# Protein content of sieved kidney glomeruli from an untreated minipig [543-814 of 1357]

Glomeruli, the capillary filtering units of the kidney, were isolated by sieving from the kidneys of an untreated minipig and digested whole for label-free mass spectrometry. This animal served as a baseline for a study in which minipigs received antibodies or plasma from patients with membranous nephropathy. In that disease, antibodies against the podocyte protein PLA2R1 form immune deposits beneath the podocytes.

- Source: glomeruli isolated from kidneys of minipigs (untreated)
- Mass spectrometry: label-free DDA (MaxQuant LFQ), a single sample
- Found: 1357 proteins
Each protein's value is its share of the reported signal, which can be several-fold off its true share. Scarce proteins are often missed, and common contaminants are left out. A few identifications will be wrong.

Gene name	Description	Amount (%)
RRAS	RAS related	0.027
CCT5	CCT-epsilon	0.027
CRAT	Carnitine O-acetyltransferase	0.026
IGFBP7	Insulin like growth factor binding protein 7	0.026
S100A6	Protein S100-A6	0.026
NDUFV1	NADH dehydrogenase [ubiquinone] flavoprotein 1, mitochondrial	0.026
HMGCL	Hydroxymethylglutaryl-CoA lyase	0.026
ITGB5	Integrin beta	0.026
SNU13	Ribonucloprotein	0.026
CCT3	T-complex protein 1 subunit gamma	0.026
PFN1	Profilin	0.026
PRPF19	Pre-mRNA-processing factor 19	0.026
HK1	Hexokinase	0.026
TP53I11	Tumor protein p53-inducible protein 11	0.026
RPL12	60S ribosomal protein L12	0.026
ESYT1	Extended synaptotagmin 1	0.026
VCP	Transitional endoplasmic reticulum ATPase	0.026
LIMS2	LIM and senescent cell antigen-like-containing domain protein	0.026
ACADL	Long-chain specific acyl-CoA dehydrogenase, mitochondrial	0.026
DMGDH	Dimethylglycine dehydrogenase	0.026
NDUFS3	Complex I-30kD	0.026
ALDH5A1	Aldehyde dehydrogenase 5 family member A1	0.026
SLC44A2	Choline transporter-like protein 2	0.026
RER1	Protein RER1	0.026
FKBP1A	Peptidylprolyl isomerase	0.026
ATP2B4	Calcium-transporting ATPase	0.026
ERP44	Endoplasmic reticulum protein 44	0.025
PURA	Purine rich element binding protein A	0.025
CCT8	CCT-theta	0.025
ETFDH	Electron transfer flavoprotein-ubiquinone oxidoreductase, mitochondrial	0.025
SLC13A3	Solute carrier family 13 member 3	0.025
ACAA1	3-ketoacyl-CoA thiolase, peroxisomal isoform X1	0.025
ARHGDIA	Rho GDP dissociation inhibitor alpha	0.025
CYP2D25	Vitamin D(3) 25-hydroxylase	0.025
NUCB1	Nucleobindin-1	0.025
HAO2	Hydroxyacid oxidase 2	0.025
SQOR	Sulfide:quinone oxidoreductase, mitochondrial	0.025
CTNND1	Catenin delta 1	0.025
ARL8B	Uncharacterized protein	0.025
GOLIM4	Golgi integral membrane protein 4	0.025
HRG	Histidine rich glycoprotein	0.025
GNAQ	Guanine nucleotide-binding protein G(q) subunit alpha	0.025
RPL32	Large ribosomal subunit protein eL32	0.025
ENG	Endoglin	0.025
GRN	Granulin precursor	0.025
GLIPR2	GLI pathogenesis related 2	0.025
CRB2	Crumbs cell polarity complex component 2	0.025
AGMAT	Agmatinase	0.025
ADAM10	Disintegrin and metalloproteinase domain-containing protein 10	0.025
SLC7A8	Large neutral amino acids transporter small subunit 2 isoform a	0.025
NDUFA8	Complex I-19kD	0.024
PDLIM5	PDZ and LIM domain 5	0.024
LAMB2	Laminin subunit beta 2	0.024
CLIC1	Chloride intracellular channel protein	0.024
HYOU1	Hypoxia up-regulated 1	0.024
RPS27	40S ribosomal protein S27	0.024
NDUFA10	NADH dehydrogenase [ubiquinone] 1 alpha subcomplex subunit 10, mitochondrial	0.024
SNTB2	Syntrophin beta 2	0.024
KTN1	Kinectin 1	0.024
DHRS7	Dehydrogenase/reductase 7	0.024
ACY1	Aminoacylase-1	0.024
STX4	Syntaxin 4	0.024
CORO2B	Coronin	0.024
KANK3	KN motif and ankyrin repeat domains 3	0.024
BANF1	BAF nuclear assembly factor 1	0.024
ESAM	Endothelial cell adhesion molecule	0.024
YWHAG	Uncharacterized protein	0.024
ANO6	Anoctamin	0.024
HSD17B12	Hydroxysteroid 17-beta dehydrogenase 12	0.023
LOC100626199	Retinol dehydrogenase 16 (all-trans)	0.023
CYB5B	Cytochrome b5 type B	0.023
LOC100524873	Cytochrome b-c1 complex subunit 6	0.023
SEPTIN2	Septin	0.023
HPX	Hemopexin	0.023
ACADS	Short-chain specific acyl-CoA dehydrogenase, mitochondrial	0.023
LUM	Lumican	0.023
IL33	Interleukin-33	0.023
DYNLL1	Dynein light chain	0.023
FGG	Fibrinogen gamma chain	0.023
KANK1	ANK_REP_REGION domain-containing protein	0.023
RPL11	Large ribosomal subunit protein uL5	0.023
NAGA	Alpha-galactosidase	0.023
RPN2	Dolichyl-diphosphooligosaccharide--protein glycosyltransferase subunit 2	0.022
ALDH9A1	4-trimethylaminobutyraldehyde dehydrogenase	0.022
AFDN	Afadin, adherens junction formation factor	0.022
MCCC1	Methylcrotonoyl-CoA carboxylase 1	0.022
BCAT2	Branched-chain-amino-acid transaminase	0.022
LIMS1	LIM and senescent cell antigen-like-containing domain protein	0.022
GANAB	Neutral alpha-glucosidase AB	0.022
SLC5A12	Solute carrier family 5 member 12	0.022
MYL9	Myosin regulatory light polypeptide 9	0.022
TACSTD1	Epithelial cell adhesion molecule	0.022
COQ9	Ubiquinone biosynthesis protein	0.022
HP1BP3	Heterochromatin protein 1-binding protein 3	0.022
MMRN2	Multimerin 2	0.022
CLEC14A	C-type lectin domain containing 14A	0.022
TMEM109	Transmembrane protein 109	0.022
MIF	Macrophage migration inhibitory factor	0.022
CELSR2	Cadherin EGF LAG seven-pass G-type receptor 2	0.022
LMAN2	Lectin, mannose binding 2	0.022
CDS2	Phosphatidate cytidylyltransferase	0.022
SHANK3	SH3 and multiple ankyrin repeat domains 3	0.021
ACTR1A	Alpha-centractin	0.021
CTSL	Procathepsin L	0.021
ACADVL	Acyl-CoA dehydrogenase very long chain	0.021
CA4	Carbonate dehydratase IV	0.021
ALDH1B1	Aldehyde dehydrogenase 1 family member B1	0.021
CHCHD3	MICOS complex subunit MIC19 isoform 2	0.021
DMD	Dystrophin	0.021
RPL7	Ribosomal protein L7	0.021
DDOST	Dolichyl-diphosphooligosaccharide--protein glycosyltransferase 48 kDa subunit	0.021
ATP5MK	ATP synthase membrane subunit DAPIT	0.021
FKBP11	Peptidylprolyl isomerase	0.021
MACF1	Microtubule actin crosslinking factor 1	0.021
BASP1	Uncharacterized protein	0.021
CTRC	Uncharacterized protein	0.021
PRKAR2A	cAMP-dependent protein kinase type II-alpha regulatory subunit	0.021
COL6A3	Collagen type VI alpha 3 chain	0.021
SGCD	Sarcoglycan delta	0.021
SEPTIN11	Septin	0.021
HIP1	Huntingtin interacting protein 1	0.021
TMEM268	V-type proton ATPase subunit G	0.021
DPT	Dermatopontin	0.021
FUS	FUS RNA binding protein	0.021
NUMA1	Nuclear mitotic apparatus protein 1	0.02
EMD	Emerin	0.02
U2AF2	U2 snRNP auxiliary factor large subunit	0.02
PLXDC2	Plexin domain containing 2	0.02
NDUFA6	Complex I-B14	0.02
KANK2	KN motif and ankyrin repeat domains 2	0.02
SLC5A2	Solute carrier family 5 member 2	0.02
SOD3	Superoxide dismutase	0.02
ARMC10	Armadillo repeat containing 10	0.02
YWHAH	Tyrosine 3-monooxygenase/tryptophan 5-monooxygenase activation protein eta	0.02
EFTUD2	116 kDa U5 small nuclear ribonucleoprotein component	0.02
ALYREF	Aly/REF export factor	0.02
LGALS9	Galectin	0.02
DDAH2	Dimethylargininase	0.02
SCAMP1	Secretory carrier-associated membrane protein 1	0.02
PARVA	Parvin alpha	0.02
SEMA3G	Semaphorin-3G	0.02
MPP1	55 kDa erythrocyte membrane protein	0.02
CREG1	Cellular repressor of E1A stimulated genes 1	0.02
NAPA	Alpha-soluble NSF attachment protein	0.019
HSP90AB1	HATPase_c domain-containing protein	0.019
SUN2	Sad1 and UNC84 domain containing 2	0.019
SLC16A1	Monocarboxylate transporter 1	0.019
M6PR	Cation-dependent mannose-6-phosphate receptor isoform 1	0.019
DYSF	Dysferlin	0.019
ERLIN2	ER lipid raft associated 2	0.019
LDHD	Lactate dehydrogenase D	0.019
SUCLA2	Succinate--CoA ligase [ADP-forming] subunit beta, mitochondrial	0.019
YBX1	Y-box binding protein 1	0.019
RPS3A	40S ribosomal protein S3a	0.019
SNRNP70	U1 small nuclear ribonucleoprotein 70 kDa	0.019
MCAM	Uncharacterized protein	0.019
ARHGDIB	Rho GDP dissociation inhibitor beta	0.019
APOO	MICOS complex subunit	0.019
BGN	Biglycan	0.019
ESYT2	Extended synaptotagmin 2	0.019
GNAI3	G protein subunit alpha i3	0.019
CAPNS1	Calpain small subunit 1	0.018
HDGFL3	PWWP domain-containing protein	0.018
KHDRBS1	KH RNA binding domain containing, signal transduction associated 1	0.018
ALDH3A2	Aldehyde dehydrogenase	0.018
ARVCF	ARVCF delta catenin family member	0.018
SF3A1	Splicing factor 3A subunit 1	0.018
LOC100739741	Cytochrome P450 family 2 subfamily C member 33	0.018
RAI14	Retinoic acid induced 14	0.018
PLPP3	Phospholipid phosphatase 3	0.018
RPS20	Small ribosomal subunit protein uS10	0.018
SLA-DQB1	SLA class II histocompatibility antigen, DQ haplotype C beta chain	0.018
EEA1	Uncharacterized protein	0.018
KPNB1	Importin subunit beta-1	0.018
RBBP4	Histone-binding protein RBBP4	0.018
TNC	Tenascin	0.018
HDHD3	Haloacid dehalogenase-like hydrolase domain-containing protein 3	0.018
HSDL2	Hydroxysteroid dehydrogenase like 2	0.018
RAPGEF3	Rap guanine nucleotide exchange factor 3	0.018
RPS3	Small ribosomal subunit protein uS3	0.018
PRKCSH	Glucosidase 2 subunit beta	0.018
NDUFA9	NADH:ubiquinone oxidoreductase subunit A9	0.018
UMOD	Uromodulin	0.018
SPARC	SPARC	0.018
RPS15A	40S ribosomal protein S15a	0.018
ECI2	Enoyl-CoA delta isomerase 2	0.018
NDUFB10	Complex I-PDSW	0.017
IDH3B	Isocitrate dehydrogenase	0.017
HEXA	Beta-hexosaminidase	0.017
ATP1B3	Sodium/potassium-transporting ATPase subunit beta	0.017
TOR1AIP1	Torsin 1A interacting protein 1	0.017
COL6A2	Collagen type VI alpha 2 chain	0.017
SET	Uncharacterized protein	0.017
PPP2R1A	Serine/threonine-protein phosphatase 2A 65 kDa regulatory subunit A alpha isoform	0.017
PCCA	Propionyl-CoA carboxylase alpha chain, mitochondrial	0.017
KRT18	Keratin 18	0.017
SHMT2	Serine hydroxymethyltransferase	0.017
VAPA	VAMP associated protein A	0.017
DHRS4	Dehydrogenase/reductase SDR family member 4	0.017
ZBTB22	Ig-like domain-containing protein	0.017
SLC25A4	ADP/ATP translocase	0.017
TXN	Thioredoxin	0.017
NDUFS2	Complex I-49kD	0.017
GDI2	Rab GDP dissociation inhibitor beta	0.017
ITIH1	Inter-alpha-trypsin inhibitor heavy chain H1	0.017
DYNC1H1	Uncharacterized protein	0.017
CYP4A21	Taurochenodeoxycholic 6 alpha-hydroxylase	0.017
TJP2	Uncharacterized protein	0.017
CA2	Carbonic anhydrase	0.017
EEF1D	Uncharacterized protein	0.017
ATP2A2	Sarcoplasmic/endoplasmic reticulum calcium ATPase 2	0.017
SEC61A1	SEC61 translocon subunit alpha 1	0.017
CD74	CD74 antigen	0.017
SRSF10	Serine and arginine rich splicing factor 10	0.017
LONP1	Lon protease homolog, mitochondrial	0.017
KHSRP	KH-type splicing regulatory protein	0.017
QRICH1	Inosine-5-monophosphate dehydrogenase	0.017
PDLIM7	PDZ and LIM domain 7	0.017
ECHDC3	Enoyl-CoA hydratase domain containing 3	0.017
RBM14	RNA binding motif protein 14	0.016
LOC110256441	Antibacterial protein	0.016
STX12	Syntaxin 12	0.016
THRAP3	Thyroid hormone receptor associated protein 3	0.016
LOC100624590	RNA helicase	0.016
LCP1	Lymphocyte cytosolic protein 1	0.016
Jup	Junction plakoglobin	0.016
SLC25A1	Solute carrier family 25 member 1	0.016
HINT1	Histidine triad nucleotide binding protein 1	0.016
AGXT	Serine--pyruvate aminotransferase	0.016
IGFBP5	Insulin-like growth factor-binding protein 5	0.016
PSMA3	Proteasome subunit alpha type	0.016
ECHDC2	3-hydroxyisobutyryl-CoA hydrolase, mitochondrial	0.016
KYAT3	Cysteine-S-conjugate beta-lyase 2	0.016
CDH5	Cadherin-5	0.016
SKP1	S-phase kinase-associated protein 1	0.016
TM9SF2	Transmembrane 9 superfamily member	0.016
COL6A1	Uncharacterized protein	0.016
LANCL1	LanC like 1	0.016
SNRPF	Sm protein F	0.016
RHOG	Rho-related GTP-binding protein RhoG	0.016
FBN1	Fibrillin-1	0.016
MVP	Major vault protein	0.016
EPN2	Epsin 2	0.016
APP	Amyloid-beta precursor protein	0.016
RPL10A	Large ribosomal subunit protein uL1	0.016
SNX18	Sorting nexin 18	0.016
VKORC1	Vitamin-K-epoxide reductase (warfarin-sensitive)	0.016
PXN	Paxillin	0.016
TALDO1	Transaldolase	0.016
RPS7	40S ribosomal protein S7	0.016
TF	Serotransferrin	0.015
NDUFA5	Complex I subunit B13	0.015
PLVAP	Plasmalemma vesicle associated protein	0.015
TMED2	GOLD domain-containing protein	0.015
SARDH	Sarcosine dehydrogenase	0.015
QDPR	Dihydropteridine reductase	0.015
RPSA	Small ribosomal subunit protein uS2	0.015
OPA1	Dynamin-like 120 kDa protein, form S1	0.015
HNRNPDL	Heterogeneous nuclear ribonucleoprotein D-like isoform a	0.015
HDAC1	Histone deacetylase 1	0.015
FBLIM1	Filamin binding LIM protein 1	0.015
SEC22B	Uncharacterized protein	0.015
VDAC3	Voltage-dependent anion-selective channel protein 3	0.015
ACAD9	Acyl-CoA dehydrogenase family member 9	0.015
RPL22	Large ribosomal subunit protein eL22	0.015
U2AF1	Splicing factor U2AF 35 kDa subunit	0.015
EHD4	EH domain containing 4	0.015
NDUFB8	NADH dehydrogenase [ubiquinone] 1 beta subcomplex subunit 8, mitochondrial	0.015
CNN1	Calponin-1	0.015
COX17	Cytochrome c oxidase copper chaperone	0.015
CBX3	Uncharacterized protein	0.015
SLC25A11	Mitochondrial 2-oxoglutarate/malate carrier protein	0.015